# Sus scrofa small monomeric GTPase (HRAS)

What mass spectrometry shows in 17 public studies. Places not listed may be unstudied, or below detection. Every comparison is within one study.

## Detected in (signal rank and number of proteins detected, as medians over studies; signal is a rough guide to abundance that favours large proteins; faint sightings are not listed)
caudate nucleus | no. 630 of 5100 (1 study)
cerebral cortex | no. 700 of 4600 (1 study)
longissimus dorsi muscle | no. 970 of 5100 (1 study)
pancreas | no. 1500 of 6900 (1 study)
fermented sausage (Sus scrofa with Lactococcus lactis) | no. 1000 of 1900 (1 study)
anterior pituitary cells | no. 1900 of 6400 (1 study)
breast | no. 1100 of 2200 (1 study)
heart left ventricle | no. 1800 of 3500 (1 study)
lung | no. 2800 of 4600 (1 study)
pituitary gland | no. 3600 of 6400 (1 study)
endometrium | no. 3600 of 5100 (1 study)
pancreatic ductal organoids | no. 5000 of 8300 (1 study)

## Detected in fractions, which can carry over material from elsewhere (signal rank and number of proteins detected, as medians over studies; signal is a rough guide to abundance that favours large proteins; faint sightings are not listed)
seminal plasma, extracellular vesicles | no. 160 of 1500 (4 studies, 110 to 220)
gastric parietal cells, tubulovesicles | no. 350 of 2400 (1 study)
gastric parietal cells, stimulation-associated vesicles | no. 500 of 2400 (1 study)

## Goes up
backfat of Ningxiang barrow pigs | 240 days vs 60 days of age | 1.5× (n=3)
backfat of Ningxiang barrow pigs | 360 days vs 60 days of age | 1.5× (n=3)